Proteome of Rhodotorula toruloides during exponential growth on glucose (rows 1–203 of 2039)

Rhodotorula toruloides is an oleaginous basidiomycete yeast that stores large amounts of lipid when nitrogen runs out. Cells of strain CCT 7815 were grown in batch bioreactors in a chemically defined medium with glucose as the sole carbon source and urea as the nitrogen source. They were sampled during exponential growth, before nitrogen became limiting. Protein amounts were estimated against a spiked-in standard of the same yeast labelled with heavy lysine.

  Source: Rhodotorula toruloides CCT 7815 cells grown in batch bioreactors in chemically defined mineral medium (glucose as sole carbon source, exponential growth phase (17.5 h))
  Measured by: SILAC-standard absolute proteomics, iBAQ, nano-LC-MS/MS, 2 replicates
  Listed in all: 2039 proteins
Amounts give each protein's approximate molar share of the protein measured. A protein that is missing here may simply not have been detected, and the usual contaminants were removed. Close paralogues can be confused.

1. 40S ribosomal protein s23 (RHTO_06010) [M7X113]	1.9%
2. 60S ribosomal protein l26 (RHTO_02455) [M7XAS2]	1.5%
3. Histone H2B (RHTO_00857) [M7XQS8]	1.5%
4. Ribosomal protein L37 (RHTO_02116) [M7WTR2]	1.3%
5. Nucleoside diphosphate kinase (RHTO_03292) [M7XZ23]	1.3%
6. 60S ribosomal protein l21 (RHTO_03665) [M7WPZ9]	1.3%
7. 60S ribosomal protein L29 (RHTO_02584) [M7WRF4]	1.2%
8. 40S ribosomal protein s20 (RHTO_07911) [M7WYV8]	1.2%
9. 60S ribosomal protein l2 (RHTO_05917) [M7WKZ9]	1.2%
10. Solute carrier family 25 (Mitochondrial carrier) (RHTO_05106) [M7X3L7]	1.2%
11. Mitochondrial ATPase inhibitor, IATP (RHTO_03655) [M7WPY7]	1.2%
12. 40S ribosomal protein s29 (RHTO_08151) [M7XRG0]	1.1%
13. 60S ribosomal protein l33 (RHTO_04592) [M7XKK7]	1.1%
14. 40S ribosomal protein S8 (RHTO_08150) [M7WQK0]	1.1%
15. 40S ribosomal protein S27 (RHTO_02483) [M7WK47]	1.1%
16. 60S ribosomal protein l35 (RHTO_06792) [M7XU45]	1.1%
17. 60S ribosomal protein l34 (RHTO_00469) [M7X6Q2]	1.1%
18. Elongation factor 1-alpha (RHTO_05097) [M7WWE2]	1.1%
19. 40S ribosomal protein S12 (RHTO_06539) [M7XDT3]	1.1%
20. 60S ribosomal protein l19 (RHTO_04816) [M7WVL3]	1%
21. Large subunit ribosomal protein L17e (RHTO_07756) [M7WXT3]	1%
22. Large subunit ribosomal protein L14e (RHTO_02373) [M7XKU4]	0.97%
23. 60S ribosomal protein L36 (RHTO_03967) [M7XIE1]	0.95%
24. 40S ribosomal protein s16 (RHTO_05447) [M7X5D5]	0.94%
25. 40S ribosomal protein S30 (RHTO_03081) [M7XYI4]	0.94%
26. 60S ribosomal protein l23a (RHTO_07886) [M7WYS8]	0.9%
27. Histone H3 (RHTO_04185) [M7WP66]	0.89%
28. 40S ribosomal protein S4 (RHTO_02067) [M7WT03]	0.88%
29. 60S ribosomal protein l3 (RHTO_07954) [M7WWX9]	0.87%
30. Eukaryotic translation initiation factor 5A (RHTO_03373) [M7X9Q1]	0.86%
31. 40S ribosomal protein s15 (RHTO_02176) [M7XB76]	0.84%
32. 60S ribosomal protein l43 (RHTO_05035) [M7X428]	0.83%
33. 40S ribosomal protein s2 (RHTO_07683) [M7WJP1]	0.82%
34. 60S ribosomal protein l9 (RHTO_05964) [M7XE86]	0.79%
35. 5-methyltetrahydropteroyltriglutamate-homocysteine S-methyltransferase (RHTO_07691) [M7WXM9]	0.77%
36. 60S ribosomal protein l16 (RHTO_03113) [M7X5L6]	0.74%
37. 40S ribosomal protein s10 (RHTO_00354) [M7X6E8]	0.71%
38. 60S ribosomal protein l23 (RHTO_02577) [M7XA66]	0.69%
39. Large subunit ribosomal protein L7Ae (RHTO_03968) [M7X8D2]	0.69%
40. 40S ribosomal protein s28 (RHTO_01016) [M7WP17]	0.69%
41. 60S ribosomal protein l39 (RHTO_01933) [M7WLT0]	0.68%
42. 40S ribosomal protein S0 (RPS0) [M7WU96]	0.68%
43. Glutamate dehydrogenase (RHTO_04650) [M7X2B5]	0.67%
44. 60S ribosomal protein l13 (RHTO_05119) [M7XLZ6]	0.67%
45. 40S ribosomal protein s17 (RHTO_06249) [M7X2E5]	0.65%
46. 40S ribosomal protein s19 (RHTO_05130) [M7XGB9]	0.64%
47. 60S ribosomal protein l6 (RHTO_05517) [M7X5J4]	0.63%
48. 60S ribosomal protein L27 (RHTO_06190) [M7X1K0]	0.63%
49. 40S ribosomal protein S21 (RHTO_06994) [M7X1F6]	0.62%
50. Large subunit ribosomal protein L27Ae (RHTO_00632) [M7XQ75]	0.62%
51. 60S ribosomal protein l44 (RHTO_06766) [M7WT18]	0.6%
52. 40S ribosomal protein s3 (RHTO_05011) [M7X3D9]	0.59%
53. 40S ribosomal protein S26 (RHTO_05368) [M7WLQ9]	0.58%
54. 40S ribosomal protein S1 (RPS1) [M7X0F2]	0.57%
55. 60S ribosomal protein l5 (RHTO_01873) [M7WLM0]	0.56%
56. Heat shock 70kDa protein 1/8 (RHTO_07842) [M7WQZ1]	0.55%
57. Small subunit ribosomal protein S27Ae (RHTO_02115) [M7XBX1]	0.55%
58. Peptidyl-prolyl cis-trans isomerase (RHTO_00155) [M7WYP6]	0.53%
59. ATP synthase subunit gamma (RHTO_06048) [M7XJG9]	0.53%
60. Molecular chaperone DnaK (RHTO_05796) [M7X4F3]	0.52%
61. GTP-binding nuclear protein (RHTO_07359) [M7X0J3]	0.52%
62. 40S ribosomal protein s18 (RHTO_04740) [M7X2K5]	0.52%
63. 60S ribosomal protein l11 (RHTO_05617) [M7WM05]	0.51%
64. Enolase (RHTO_00323) [M7X749]	0.5%
65. Ubiquinol-cytochrome c reductase complex 17 kd protein (RHTO_00070) [M7WYE0]	0.48%
66. Large subunit ribosomal protein L31e (RHTO_04593) [M7X2T0]	0.48%
67. Malate dehydrogenase (RHTO_04363) [M7XHF8]	0.48%
68. 60S ribosomal protein l10 (RHTO_02290) [M7XAY4]	0.46%
69. Ribosomal protein L15 (RHTO_04839) [M7X3I2]	0.44%
70. 60S ribosomal protein l32 (RHTO_05103) [M7XXD2]	0.44%
71. Cytochrome c (RHTO_05208) [M7WMJ7]	0.44%
72. Glyceraldehyde-3-phosphate dehydrogenase (RHTO_03746) [M7WI96]	0.43%
73. Superoxide dismutase (RHTO_00206) [M7XZM3]	0.43%
74. Protein of phosphoglycerate mutase 1 family (RHTO_07773) [M7XRQ3]	0.41%
75. 6-phosphogluconate dehydrogenase, decarboxylating (RHTO_02788) [M7X3Z4]	0.37%
76. Ubiquinol-cytochrome c reductase core subunit 2 (RHTO_00545) [M7WZP5]	0.36%
77. Mitochondrial phosphate carrier protein (RHTO_00474) [M7X6Q6]	0.36%
78. Transketolase (RHTO_03248) [M7XNL9]	0.36%
79. 40S ribosomal protein S6 (RHTO_04325) [M7WNW6]	0.35%
80. Transaldolase (RHTO_06955) [M7X0R7]	0.35%
81. 37S ribosomal protein s24 (RHTO_01367) [M7WV44]	0.35%
82. Uncharacterized protein (RHTO_06514) [M7X3S2]	0.34%
83. Nascent polypeptide-associated complex subunit beta (RHTO_01402) [M7WV92]	0.34%
84. 60S ribosomal protein l7 (RHTO_03965) [M7WPC7]	0.34%
85. 40S ribosomal protein s22 (RHTO_06248) [M7XK72]	0.34%
86. Ubiquinol-cytochrome c reductase subunit 9 (RHTO_02851) [M7XMJ5]	0.33%
87. 60S ribosomal protein l2 (RHTO_07868) [M7WR16]	0.33%
88. 60S ribosomal protein l18 (RHTO_04114) [M7WH92]	0.33%
89. F-type H+-transporting ATPase subunit b (RHTO_05390) [M7XFU8]	0.32%
90. Acyl carrier protein (RHTO_01048) [M7XEQ0]	0.32%
91. 60S ribosomal protein l22 (RHTO_03161) [M7WXT8]	0.32%
92. F-type H+-transporting ATPase subunit h (RHTO_03654) [M7WQF0]	0.3%
93. 60S acidic ribosomal protein p1 (RHTO_02750) [M7XM82]	0.3%
94. Nucleosome binding protein (Nhp6a) (RHTO_03328) [M7X9L2]	0.29%
95. 60S ribosomal protein l24 (RHTO_04048) [M7WNY9]	0.29%
96. Heat shock 70kDa protein 1/8 (RHTO_02569) [M7WRD8]	0.28%
97. Large subunit ribosomal protein L40e (RHTO_03705) [M7WQ42]	0.28%
98. Elongation factor EF-1 beta subunit (RHTO_07843) [M7XRX0]	0.28%
99. Ketol-acid reductoisomerase (RHTO_04566) [M7XVW7]	0.28%
100. 60S acidic ribosomal protein P0 (RHTO_02232) [M7XB33]	0.27%
101. 40S ribosomal protein s13 (RHTO_04326) [M7WNA8]	0.27%
102. Elongation factor 3 (RHTO_02697) [M7X3Q5]	0.27%
103. ATP citrate synthase (RHTO_03915) [M7WHC9]	0.27%
104. Translation elongation factor 2 (RHTO_03573) [M7WIJ4]	0.26%
105. RNA binding protein (RHTO_05569) [M7WEI6]	0.26%
106. Cellular nucleic acid-binding protein (RHTO_07151) [M7WS73]	0.24%
107. Acetyltransferase component of pyruvate dehydrogenase complex (RHTO_03543) [M7WIG9]	0.24%
108. Voltage-dependent ion-selective channel (RHTO_07648) [M7WZ10]	0.23%
109. 40S ribosomal protein s5 (RHTO_01017) [M7XPZ4]	0.23%
110. Sulfate adenylyltransferase (MET3) [M7WG58]	0.23%
111. 40S ribosomal protein s14 (RHTO_04216) [M7WNR0]	0.23%
112. Adenosylhomocysteinase (RHTO_01695) [M7WUU3]	0.22%
113. ATP synthase subunit d, mitochondrial (RHTO_07038) [M7XJ98]	0.22%
114. Protein of heat shock protein Hsp70 family (RHTO_01538) [M7XMR9]	0.22%
115. ATP synthase subunit beta (RHTO_03206) [M7WXX4]	0.22%
116. Molecular chaperone HtpG (RHTO_00789) [M7WXB6]	0.22%
117. Fatty acid desaturase 2 (Delta-6 desaturase) (RHTO_00114) [M7X5S9]	0.22%
118. ATP synthase oligomycin sensitivity conferral (RHTO_04427) [M7WMX7]	0.22%
119. Fructose-bisphosphate aldolase (RHTO_03043) [M7X5F4]	0.21%
120. Profilin (RHTO_01338) [M7WUE8]	0.2%
121. Uncharacterized protein (RHTO_01480) [M7XNS9]	0.2%
122. Citrate synthase (RHTO_06406) [M7XE29]	0.2%
123. S-adenosylmethionine synthase (RHTO_07080) [M7WZ44]	0.2%
124. Elongation factor Tu (RHTO_05162) [M7WN01]	0.19%
125. Cytochrome c oxidase subunit IV (RHTO_01854) [M7XMJ4]	0.19%
126. 40S ribosomal protein S7 (RHTO_04890) [M7X3N3]	0.19%
127. Argininosuccinate synthase (RHTO_05147) [M7WMY0]	0.19%
128. Protein of heat shock protein Hsp70 family (RHTO_00384) [M7X6H4]	0.18%
129. Triosephosphate isomerase (RHTO_01329) [M7WME7]	0.18%
130. ATP synthase subunit alpha (RHTO_05648) [M7XF42]	0.18%
131. Fumarate hydratase, class II (RHTO_05746) [M7XEU6]	0.17%
132. Thioredoxin (RHTO_00443) [M7X7E9]	0.17%
133. Mitochondrial carrier protein, GTP/GDP transporter (RHTO_06703) [M7X347]	0.17%
134. 6-phosphogluconolactonase (RHTO_07939) [M7WWW0]	0.16%
135. 40S ribosomal protein s9 (RHTO_03637) [M7X8U4]	0.16%
136. BAR domain protein (RHTO_05591) [M7X5A4]	0.16%
137. Isocitrate dehydrogenase (RHTO_01289) [M7XE28]	0.16%
138. Inositol-3-phosphate synthase (RHTO_06468) [M7WKI7]	0.15%
139. Uncharacterized protein (RHTO_02888) [M7X4Y4]	0.15%
140. Uncharacterized protein (RHTO_07593) [M7WYW5]	0.15%
141. Mitochondrial hypoxia induced protein domain protein (RHTO_05290) [M7WFC5]	0.15%
142. Elongation factor 1-gamma (RHTO_03921) [M7WHD4]	0.15%
143. Protein of chaperonin Cpn60 family (RHTO_06973) [M7XJ40]	0.15%
144. Hmg20b-like protein (RHTO_02497) [M7X9Y7]	0.14%
145. Homocitrate synthase (RHTO_06979) [M7X1E3]	0.14%
146. Transformer-SR ribonucleoprotein (RHTO_03630) [M7WHY4]	0.14%
147. Dihydrolipoyl dehydrogenase (RHTO_07893) [M7WR40]	0.14%
148. Saccharopine dehydrogenase (NADP+, L-glutamate forming) (RHTO_04540) [M7XGU7]	0.14%
149. Glutaredoxin (RHTO_02384) [M7XKV3]	0.13%
150. D-3-phosphoglycerate dehydrogenase (RHTO_00279) [M7X688]	0.13%
151. Pyruvate kinase (RHTO_01610) [M7WUI5]	0.13%
152. Aconitate hydratase, mitochondrial (RHTO_00539) [M7X6X3]	0.13%
153. Peptidylprolyl isomerase (RHTO_06384) [M7X2P9]	0.13%
154. Glucose-repressible protein Grg1 (RHTO_05461) [M7XFJ5]	0.13%
155. 60S ribosomal protein L20 (RHTO_03737) [M7XJ56]	0.13%
156. 60S acidic ribosomal protein p2 (RHTO_02175) [M7XAZ8]	0.12%
157. Aspartate aminotransferase (RHTO_01027) [M7XQ01]	0.12%
158. Adenylate kinase (ADK1) [M7XN95]	0.12%
159. GDP-mannose 4,6-dehydratase (RHTO_00540) [M7WZN9]	0.12%
160. Translationally controlled tumor protein-like protein (RHTO_07334) [M7X0G6]	0.12%
161. MICOS complex subunit MIC10 (RHTO_03866) [M7XIR2]	0.12%
162. Phosphoglycerate kinase (RHTO_00033) [M7X689]	0.11%
163. DUF1014-domain-containing protein (RHTO_06073) [M7XJK1]	0.11%
164. Cofilin (RHTO_07596) [M7XHB6]	0.11%
165. Mitochondrial peroxiredoxin 6, 1-Cys peroxiredoxin (RHTO_06930) [M7X0P7]	0.11%
166. Cytochrome b5 type b (Outer mitochondrial membrane) (RHTO_01168) [M7XP32]	0.11%
167. Histone H2A (RHTO_07734) [M7XG88]	0.11%
168. Mitochondrial processing peptidase beta subunit (RHTO_03896) [M7XI84]	0.11%
169. 2-isopropylmalate synthase (RHTO_03109) [M7X4X3]	0.11%
170. F-type H+-transporting ATPase subunit f (RHTO_07804) [M7XGE1]	0.11%
171. Peroxiredoxin (Alkyl hydroperoxide reductase subunit C) (RHTO_05117) [M7WWF7]	0.11%
172. Tubulin alpha chain (RHTO_07708) [M7XRJ6]	0.1%
173. PH domain containing protein (RHTO_01534) [M7XCH4]	0.1%
174. Trp repressor binding protein (RHTO_07025) [M7X0X5]	0.1%
175. Proliferation-associated protein 2G4 (RHTO_00278) [M7X710]	0.1%
176. Protein of 14-3-4 protein family (RHTO_02646) [M7XKL5]	0.1%
177. Ubiquinol-cytochrome c reductase iron-sulfur subunit (RHTO_01869) [M7XMK6]	0.1%
178. UDP-galactopyranose mutase (RHTO_06773) [M7XIK9]	0.1%
179. Obg-like ATPase 1 (RHTO_00168) [M7X6R9]	0.1%
180. Glucose-6-phosphate isomerase (RHTO_04058) [M7WNZ9]	0.1%
181. High mobility group, HMG1/HMG2 domain containing protein (RHTO_07248) [M7XHY3]	0.1%
182. Alternative oxidase (RHTO_07747) [M7WQR0]	0.1%
183. Succinate dehydrogenase [ubiquinone] flavoprotein subunit, mitochondrial (RHTO_05714) [M7X560]	0.1%
184. Adenylyl-sulfate kinase (RHTO_02079) [M7XM07]	0.098%
185. Glucose-6-phosphate 1-dehydrogenase (RHTO_07853) [M7WR01]	0.096%
186. Proteophosphoglycan ppg1 (RHTO_04595) [M7WUZ9]	0.095%
187. Adenosine kinase (RHTO_05920) [M7XEG0]	0.095%
188. Ribulose-phosphate 3-epimerase (RHTO_05984) [M7XEA2]	0.094%
189. Protein of short-chain dehydrogenase/reductase SDR family (RHTO_05740) [M7WDZ0]	0.093%
190. Cytochrome c oxidase subunit Va (RHTO_03666) [M7WI20]	0.092%
191. UbiE/COQ5 family methyltransferase (RHTO_00488) [M7X7I7]	0.088%
192. KH domain RNA-binding protein (RHTO_05101) [M7X3L3]	0.087%
193. rRNA 2-O-methyltransferase fibrillarin (RHTO_01776) [M7WTW2]	0.085%
194. NADH dehydrogenase (Ubiquinone) 1 alpha subcomplex 9 (RHTO_02799) [M7WWS9]	0.084%
195. Cytochrome c1 (RHTO_04152) [M7WGQ1]	0.081%
196. Small ubiquitin-related modifier (RHTO_01414) [M7WMN7]	0.081%
197. THO complex subunit 4 (RHTO_00590) [M7WZU3]	0.081%
198. Inorganic pyrophosphatase (RHTO_00177) [M7XPE3]	0.081%
199. 60S ribosomal protein l12 (RHTO_07771) [M7WXU4]	0.08%
200. NADH dehydrogenase [ubiquinone] flavoprotein 1, mitochondrial (RHTO_00906) [M7WNN8]	0.08%
201. Actin cytoskeleton protein (RHTO_06331) [M7WUR7]	0.08%
202. Polyadenylate-binding protein (RHTO_07988) [M7WXP8]	0.08%
203. Glycine hydroxymethyltransferase (RHTO_04131) [M7X852]	0.078%

Cytosolic ribosomal proteins dominate the top of the list, as expected for rapidly dividing yeast. Histones, elongation factor 1-alpha, eIF5A and nucleoside diphosphate kinase are also among the most abundant proteins. Glutamate dehydrogenase and methionine synthase rank high as well.